**PC 58:11**

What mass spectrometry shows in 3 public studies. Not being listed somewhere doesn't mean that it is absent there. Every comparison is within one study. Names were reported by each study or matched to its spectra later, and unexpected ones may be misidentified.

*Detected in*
basal ganglia (Mus musculus) — 2 studies
cerebellum (Mus musculus) — 2 studies
cerebral cortex (Mus musculus) — 2 studies
hippocampus (Mus musculus) — 2 studies
hypothalamus (Mus musculus) — 2 studies
medulla (Mus musculus) — 2 studies
midbrain (Mus musculus) — 2 studies
olfactory bulb (Mus musculus) — 2 studies
pons (Mus musculus) — 2 studies
thalamus (Mus musculus) — 2 studies
brain (Mus musculus) — 1 study

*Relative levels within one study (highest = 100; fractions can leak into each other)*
Mus musculus: midbrain 100, cerebral cortex 87, cerebellum 79, olfactory bulb 76, down to medulla 28